**Mus musculus Mmab (Corrinoid adenosyltransferase MMAB) [Q9D273]**

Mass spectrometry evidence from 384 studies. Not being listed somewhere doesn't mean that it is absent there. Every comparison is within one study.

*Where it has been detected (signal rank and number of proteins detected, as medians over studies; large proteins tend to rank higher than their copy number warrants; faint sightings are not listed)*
cardiomyocytes — no. 1000 of 5800 (2 studies, 990 to 1100)
intestinal crypts — no. 860 of 4100 (1 study)
muscle-tendon junction — no. 850 of 3400 (1 study)
type II pneumocytes — no. 630 of 1600 (1 study)
primary hepatocytes — no. 1100 of 4900 (2 studies, 470 to 1800)
left ventricle — no. 1100 of 4700 (6 studies, 950 to 1300)
hepatocytes — no. 1000 of 3900 (5 studies, 370 to 1800)
quadriceps muscle — no. 930 of 3100 (3 studies, 200 to 1400)
right ventricle — no. 1200 of 4800 (4 studies, 970 to 1400)
right atrium — no. 1300 of 5500 (2 studies, 880 to 1800)
heart — no. 1100 of 3800 (30 studies, middle half 880 to 1500)
left atrium — no. 1400 of 5300 (2 studies, 810 to 1900)
brown adipose tissue — no. 1300 of 4700 (8 studies, middle half 1200 to 1500)
late 2-cell embryo — no. 1400 of 5200 (2 studies, 1300 to 1600)
late 1-cell embryo — no. 1500 of 5200 (2 studies, 1300 to 1600)
gastrocnemius muscle — no. 1200 of 3400 (5 studies, 610 to 1700)
skeletal muscle fibers — no. 930 of 1800 (1 study)
soleus muscle — no. 1500 of 4500 (6 studies, 1000 to 2100)
MII oocytes — no. 1600 of 5200 (2 studies, 1500 to 1800)
cultured hippocampal neurons — no. 1500 of 4400 (1 study)
adipose tissue — no. 1900 of 6500 (1 study)
fetal liver HSPCs — no. 1400 of 3800 (1 study)
pancreatic islets — no. 2100 of 7200 (4 studies, 1800 to 3700)
C2C12 myotubes — no. 1800 of 5300 (2 studies)
visceral adipose tissue — no. 2000 of 6300 (2 studies, 1500 to 2500)
heart infarct border zone — no. 1400 of 2900 (1 study)
mIMCD3 cells — no. 1900 of 5400 (1 study)
morula — no. 1700 of 4300 (2 studies, 1300 to 2100)
liver — no. 1800 of 5100 (77 studies, middle half 1500 to 2200)
nucleus accumbens — no. 1900 of 5400 (1 study)
muscle — no. 1500 of 3500 (1 study)
astrocytes — no. 2200 of 6800 (2 studies, 960 to 3500)
hypothalamus — no. 2100 of 6200 (6 studies, 1200 to 3100)
Y1 cells — no. 1600 of 3400 (1 study)
subcutaneous adipose tissue — no. 2200 of 6200 (2 studies, 1700 to 2600)
tibialis anterior muscle — no. 1200 of 2000 (3 studies, 770 to 1400)
rectus femoris muscle — no. 1500 of 2700 (1 study)
kidney tubules — no. 2300 of 6100 (2 studies, 2100 to 2400)
glomerulus — no. 2400 of 6300 (3 studies, 2100 to 2700)
cerebral cortex — no. 2500 of 6800 (7 studies, 1400 to 3100)
gastric epithelial cells — no. 2000 of 4400 (1 study)
heart left ventricle — no. 2000 of 4600 (4 studies, 830 to 3300)
gonadal white adipocytes — no. 2600 of 7600 (1 study)
forebrain — no. 2600 of 7600 (1 study)
alveolar type 2 cells — no. 1900 of 3700 (1 study)
colon epithelium (Mus musculus with Citrobacter rodentium) — no. 2400 of 6300 (1 study)
activated splenocytes — no. 2200 of 5000 (1 study)
hippocampal neurons — no. 2700 of 7300 (2 studies, 2500 to 2800)
retina — no. 2100 of 4500 (9 studies, middle half 1800 to 2400)
skeletal muscle — no. 2000 of 3800 (9 studies, middle half 1500 to 2500)
cortex — no. 2400 of 5400 (2 studies, 2000 to 2800)
kidney — no. 2500 of 5900 (17 studies, middle half 2100 to 3300)
mixed forebrain culture — no. 2000 of 3300 (1 study)
aorta — no. 2200 of 4200 (2 studies)
prefrontal cortex — no. 2600 of 5600 (4 studies, 2000 to 3100)
brain — no. 2600 of 5800 (29 studies, middle half 2200 to 3000)
spinal cord neural stem cells — no. 2600 of 5400 (1 study)
neural progenitor cells — no. 2800 of 6300 (1 study)
neural retina — no. 2800 of 6200 (2 studies, 2200 to 3400)
oocytes and preimplantation embryos — no. 1800 of 2600 (1 study)
hippocampus — no. 2800 of 5900 (18 studies, middle half 2300 to 3300)
cortical cultures (Mus musculus with Human alphaherpesvirus 1) — no. 2300 of 4100 (1 study)
dorsal root ganglion — no. 3200 of 7900 (3 studies, 2100 to 3700)
thalamus — no. 3400 of 8800 (1 study)
diaphragm — no. 2900 of 6100 (1 study)
thoracic aorta — no. 3200 of 7900 (1 study)
cortical cultures — no. 2400 of 4200 (1 study)
gonadal adipose tissue — no. 2900 of 6400 (1 study)
brain endothelial cells — no. 2700 of 5500 (3 studies, 2700 to 2900)
epididymal white adipose tissue — no. 2700 of 5500 (4 studies, 2400 to 4400)
reprogrammed hepatocytes — no. 2300 of 3800 (1 study)
sciatic nerve — no. 3000 of 6700 (4 studies, 2100 to 4000)
tendon — no. 2200 of 3600 (1 study)
intestine — no. 3300 of 7800 (2 studies, 3000 to 3700)
paw skin — no. 3100 of 6900 (2 studies, 1300 to 5000)
fibroblasts — no. 3400 of 7900 (1 study)
primary neurons — no. 3600 of 9200 (1 study)
hematopoietic progenitor cells — no. 3100 of 6600 (1 study)
pancreatic epithelial cells — no. 2800 of 5400 (1 study)
cortical neurons — no. 3200 of 6500 (4 studies, 2800 to 4500)
lung — no. 3300 of 6300 (12 studies, middle half 2300 to 3600)
striatum — no. 3200 of 6100 (6 studies, 1700 to 4400)
colon epithelial cells — no. 3500 of 6800 (3 studies, 1900 to 3800)
calvarial osteoblasts — no. 2900 of 4800 (1 study)
mast cells — no. 3400 of 6600 (1 study)
distal colon — no. 3300 of 6000 (1 study)
subcutaneous white adipose tissue — no. 3400 of 6100 (3 studies, 2700 to 3900)
ovary — no. 3600 of 6900 (2 studies, 3500 to 3700)
podocytes — no. 3700 of 7400 (1 study)
circle of Willis — no. 2800 of 4000 (1 study)
cultured microglia — no. 3700 of 7000 (1 study)
frontal cortex — no. 3200 of 5400 (2 studies, 2200 to 4200)
pancreatic cancer cells — no. 3700 of 7100 (1 study)
CD8+ T cells — no. 3700 of 7100 (7 studies, 1900 to 4800)
intestinal epithelial cells — no. 3800 of 7300 (1 study)
lung tumor — no. 3300 of 5500 (1 study)
tenocytes — no. 3600 of 6200 (1 study)
small intestine epithelium — no. 3200 of 4900 (1 study)
skin fibroblasts — no. 3400 of 5400 (1 study)
cerebellum — no. 3700 of 6500 (4 studies, 3400 to 4500)
midbrain — no. 3300 of 5100 (1 study)
microglia — no. 3600 of 6000 (6 studies, 2400 to 5500)
proximal colon — no. 3600 of 5900 (1 study)
oocytes — no. 3200 of 4700 (2 studies, 2500 to 4000)
stomach — no. 4100 of 7700 (3 studies, 3300 to 5000)
spinal cord stem cell cultures — no. 3300 of 4900 (1 study)
large intestine — no. 4100 of 7300 (1 study)
CD4+ T cells — no. 4100 of 7200 (4 studies, 3300 to 4700)
cancer-associated fibroblasts — no. 3600 of 5500 (1 study)
embryonic fibroblasts — no. 4100 of 6900 (9 studies, middle half 3400 to 4300)
liver sinusoidal endothelial cells — no. 4000 of 6500 (1 study)
splenic red pulp macrophages — no. 4100 of 6400 (1 study)
lymph node T cells — no. 4200 of 7000 (1 study)
Th17 cells — no. 4000 of 6000 (1 study)
NIH-3T3 cells — no. 3800 of 5700 (3 studies, 2100 to 3900)
B cells — no. 4400 of 7200 (2 studies, 3900 to 4800)
kidney glomerulus — no. 4800 of 8800 (1 study)
Neuro-2a cells — no. 4400 of 7200 (2 studies)
immortalized bone marrow-derived macrophages — no. 4200 of 6300 (1 study)
pancreas — no. 4500 of 7400 (2 studies, 3900 to 5200)
femur — no. 4200 of 6200 (1 study)
spleen — no. 4800 of 8400 (2 studies, 4300 to 5400)
IMG microglial cells — no. 4800 of 8100 (1 study)
glomeruli — no. 5300 of 9700 (1 study)
Th2 cells — no. 4500 of 7200 (2 studies, 4200 to 4900)
ileum — no. 4200 of 6100 (1 study)
small intestine — no. 4500 of 6900 (1 study)
ML-1 cells — no. 4600 of 7000 (1 study)
thymus — no. 4900 of 7900 (2 studies, 4700 to 5200)
pluripotent stem cells — no. 4700 of 7000 (1 study)
lung fibroblasts — no. 4700 of 7100 (1 study)
cortical astrocytes — no. 4500 of 6500 (1 study)
colon — no. 5100 of 8200 (4 studies, 1500 to 5500)
bone marrow inflammatory monocytes — no. 4600 of 6700 (1 study)
posterior presomitic mesoderm — no. 5100 of 7800 (1 study)
anterior presomitic mesoderm — no. 5200 of 7800 (1 study)
MIN6 cells — no. 5400 of 8300 (1 study)
testis — no. 5600 of 8900 (2 studies, 5000 to 6200)
somites — no. 5300 of 7800 (1 study)
Hepa 1-6 cells — no. 5400 of 7800 (1 study)
BV-2 cells — no. 5500 of 8100 (1 study)

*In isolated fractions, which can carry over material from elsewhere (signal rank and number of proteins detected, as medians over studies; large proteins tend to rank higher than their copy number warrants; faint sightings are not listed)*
skeletal muscle, mitochondria — no. 300 of 1000 (1 study)
liver, mitochondria — no. 450 of 2200 (2 studies, 270 to 640)
heart, mitochondria — no. 380 of 1400 (3 studies, 230 to 390)
liver, nuclear extract — no. 1000 of 6500 (1 study)
brown adipose tissue, mitochondria — no. 860 of 4300 (1 study)
kidney, nuclear extract — no. 1200 of 7200 (1 study)
brown adipocytes, mitochondria — no. 860 of 3200 (1 study)
gastrocnemius muscle, soluble fraction — no. 1100 of 4300 (1 study)
bone marrow, membranes — no. 1900 of 8500 (1 study)
liver, cytoplasm — no. 1800 of 6600 (1 study)
cerebral cortex, synaptosomes — no. 2300 of 8100 (1 study)
cerebral cortex, synaptoneurosomes — no. 2300 of 8600 (1 study)
hippocampus, synaptosomes — no. 2300 of 8100 (1 study)

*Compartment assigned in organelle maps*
mitochondrion — liver

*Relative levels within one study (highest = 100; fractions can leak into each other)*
left ventricle 100, right ventricle 82, right atrium 45, left atrium 42
kidney 100, lung 48, spleen 9
skeletal muscle 100, muscle-tendon junction 83, tendon 17
cultured microglia 100, microglia 93, BV-2 cells 29
liver 100, kidney 58, brain 52
heart 100, skeletal muscle 44, liver 42, brain 39, down to spleen 9
paw skin 100, dorsal spinal cord 52, sciatic nerve 35, dorsal root ganglion 24
fractions of 4T1 cells: motile vesicles 100, blebbisomes 74, 2800 g pellet 52, large extracellular vesicles 16

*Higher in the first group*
anti-IgM + anti-CD40 + IL-4 (40 h) vs naive — B cells purified from lymph nodes of adult C57BL/6 mice — 1.6× (n=3)
anti-IgM + IL-4 (40 h) vs naive — B cells purified from lymph nodes of adult C57BL/6 mice — 1.5× (n=3)
quizartinib (24 h) vs untreated — mouse Ba/F3 cells expressing FLT3-ITD with the insertion in the tyrosine kinase domain — 2× (n=4)
4 weeks vs 1 week of age — brain of C57BL/6J mice — 2× (n=9)
Acly shRNA knockdown vs control — mouse C3H10T1/2 cells — 2.3× (n=3)
COX10 knockout vs wild type — gastrocnemius muscle of adult male mice — 1.6× (n=3)
120 h vs 0 h — mouse embryonic stem cell-derived gastruloids — quantified only in 120 h (n=3)
Polrmt knockout vs control — Percoll-purified mitochondria from hearts of mice — 1.5× (n=9)
high-fat diet-induced obesity vs chow-fed control — inguinal white adipose tissue of adult male C57BL/6J mice — 2.6× (n=5)
4 weeks vs 1 week of age — kidney of C57BL/6J mice — 2.1× (n=10)
DEN-induced tumor vs saline-treated liver — mitochondria isolated from liver of adult C3H/HeJ mice — 1.9× (n=8)
DEN-induced tumor vs nontumor tissue of DEN-treated mice — mitochondria isolated from liver of adult C3H/HeJ mice — 1.5× (n=9)
SEKI melanoma xenograft cachexia vs tumour-free controls, females — liver of BALB/c nude mice — 1.8× (n=2)
SEKI melanoma xenograft cachexia vs tumour-free controls, males — liver of BALB/c nude mice — 1.6× (n=2)
NPLC0393 vs no NPLC0393, both with CCl4 — liver of male C57BL/6 mice — 1.3× (n=3)
IMT vs vehicle, both on a high-fat diet — liver tissue of adult male C57BL/6N mice on a high-fat diet — 2.3× (n=3)
IMT vs vehicle, both on a chow diet — ultrapure mitochondria isolated from liver of adult male C57BL/6N mice on a chow diet — 1.6× (n=3)
IMT vs vehicle, both on a high-fat diet — ultrapure mitochondria isolated from liver of adult male C57BL/6N mice on a high-fat diet — 2× (n=3)
4 weeks vs 1 week of age — liver of C57BL/6J mice — 2× (n=10)
liver-specific Lonp1 knockout vs wild type — liver of mice — 1.8× (n=3)
IgE and IL-4 vs untreated — cultured primary mouse mast cells — 1.7× (n=4)
overfeeding-induced obesity vs ad libitum obesity — conditioned medium from ex vivo cultured perigonadal adipose tissue of adult male C57BL/6J mice — 2.1× (n=5)
Mfn2 knockout vs control, at 8 weeks — YFP-high sorted Purkinje neurons of mice — 2.2× (n=3)
cold (5 °C) vs thermoneutral (30 °C), 3 weeks — subcutaneous white adipose tissue of male C57BL/6J mice — 3.7× (n=5)
5% protein vs 20% protein diet, both high-carbohydrate, wild type — white adipose tissue of mice — 1.7× (n=4)

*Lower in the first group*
Compound 27 Elovl1 inhibitor (5 days) vs vehicle — cytoplasmic fraction of bone marrow cells from INR leukemic mice co-cultured with bone marrow endothelial cells — 1.5× (n=3)
high-fat diet vs normal chow diet — interscapular brown adipose tissue of mice — 1.3× (n=4)
CD3/CD28 stimulation for 48 h vs not stimulated, Foxk1 knockout — CD8+ T cells from wild-type mice — 1.8× (n=4)
wild-type C. rodentium-attached cells (6 dpi) vs uninfected — EpCAM+ colonic epithelial cells sorted from distal colon of C57BL/6 mice — 1.4× (n=3)
Usp30 knockout vs wild type, IL-2 maintained — in vitro activated cytotoxic T lymphocytes from mouse, maintained in IL-2 — 3.7× (n=4)
Usp30 knockout vs wild type, both restimulated with anti-CD3 for 4.5 h — in vitro activated cytotoxic T lymphocytes from mouse, maintained in IL-2 — 6.2× (n=4)
Usp30 knockout vs wild type, both restimulated with anti-CD3 for 4.5 h plus cycloheximide — in vitro activated cytotoxic T lymphocytes from mouse, maintained in IL-2 — 7.2× (n=4)
epiblast-like cells (48 h differentiation) vs naive embryonic stem cells, both wild type — epiblast-like cells differentiated for 48 h from mouse J1 embryonic stem cells vs naive mouse J1 embryonic stem cells cultured in 2i/LIF — 2.1× (n=3)
medium from Atg7 knockout adipocytes vs medium from wild type adipocytes, both on high-fat diet — medium conditioned for 24 h by gonadal white adipose tissue adipocytes from high-fat-diet-fed mice — 3.5× (n=4)
heterozygous Chchd10 mutant knock-in vs wild type — heart tissue of mice — 1.5× (n=4)
AAV wild-type Rbm20 vs PBS, in wild-type mice — hearts of mice — 1.4× (n=4)
sepsis-associated acute kidney injury vs sepsis without kidney injury, both 24 h after LPS — kidney of adult male C57BL/6 mice — 1.7× (n=6)
liver-specific Uox knockout vs control — kidney of mice with hepatocyte-specific Uox deletion and control mice — 1.5× (n=6)
Slc6a6 (TauT) knockout vs wild type — Lin-negative leukemia stem cells sorted from spleens of leukemic mice — 1.5× (n=5)
2% cholesterol vs none, both Coasy ASO on CDAHFD — liver of mice — 1.5× (n=6)
CCl4 vs olive oil control — liver of male C57BL/6 mice — 1.5× (n=3)
hepatocyte Tsc1 knockout vs wild type — livers of adult female mice after 24 h fasting — 1.4× (n=4)
advanced NASH (fibrotic) vs normal — liver of mice — 2.3× (n=8)
high-fat diet vs normal chow diet — liver of mice — 1.9× (n=8)
Ndufs4 knockout vs non-targeting control — allograft tumors of mouse melanoma cells grown in C57BL/6 mice — 1.3× (n=4)
Pkp2 conditional knockout vs control — right ventricle of mice — 1.7× (n=5)
high-fat diet, L-NAME and chronic hypoxia vs standard chow diet — right ventricle of adult mice — 1.8× (n=4)
imiquimod with vehicle gel vs vehicle gel only — back skin of adult mice — 1.5× (n=6)

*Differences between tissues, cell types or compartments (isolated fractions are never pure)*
MoVes vs small EVs — extracellular vesicles from mouse 4T1 breast cancer cells — quantified only in MoVes (n=3)
MoVes vs large EVs — extracellular vesicles from mouse 4T1 breast cancer cells — 5.4× higher (n=3)
dorsal spinal cord vs dorsal root ganglia — Mus musculus — 2.2× higher (n=6)
heart vs skeletal muscle mitochondria, fed — Mus musculus mitochondria — 2× lower (n=5)
kidney vs liver — Mus musculus mitochondria — 7.6× lower (n=5)
left atrium vs left ventricle — heart tissue of mice — 2.4× lower (n=3)
liver vs heart — Mus musculus mitochondria — 3× higher (n=5)
liver vs brain — Mus musculus — 1.9× higher (n=2)
lung vs kidney — Mus musculus — 2.3× lower (n=3)
lung vs liver, ZT7 — Mus musculus nuclear extract — 2.1× lower (n=3)
lung vs liver, ZT10 — Mus musculus nuclear extract — 3.9× lower (n=3)
right atrium vs right ventricle — heart tissue of mice — 1.8× lower (n=3)
tendon vs central muscle — soleus muscle of mice, dissected into parts — 5.9× lower (n=4)
tendon vs muscle-tendon junction — soleus muscle of mice, dissected into parts — 4.8× lower (n=4)